Equus caballus TAGLN2, Transgelin

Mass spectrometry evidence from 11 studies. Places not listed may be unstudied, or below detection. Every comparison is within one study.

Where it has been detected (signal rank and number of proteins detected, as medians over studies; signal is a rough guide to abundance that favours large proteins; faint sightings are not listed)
myofibroblasts: rank 22 of 3200 (1 study)
common digital extensor tendon: rank 73 of 3800 (1 study)
superficial digital flexor tendon: rank 80 of 4600 (1 study)
deep digital flexor tendon: rank 80 of 3900 (1 study)
endometrium: rank 100 of 2000 (1 study)
synovial fluid: rank 160 of 670 (1 study)
uterine fluid: rank 130 of 360 (1 study)
right atrium: rank 440 of 3900 (2 studies, 420 to 470)
right ventricle: rank 530 of 4600 (1 study)
articular cartilage: rank 510 of 3000 (1 study)
left atrium: rank 520 of 3100 (3 studies, 230 to 580)
left ventricle: rank 590 of 3600 (2 studies, 540 to 640)
dental pulp: rank 380 of 880 (1 study)
yolk sac fluid: rank 360 of 660 (1 study)

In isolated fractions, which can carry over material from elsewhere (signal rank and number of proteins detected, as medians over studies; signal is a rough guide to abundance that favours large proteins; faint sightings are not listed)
co-culture, culture medium: rank 120 of 600 (1 study)
superficial digital flexor tendon, interfascicular matrix: rank 100 of 370 (1 study)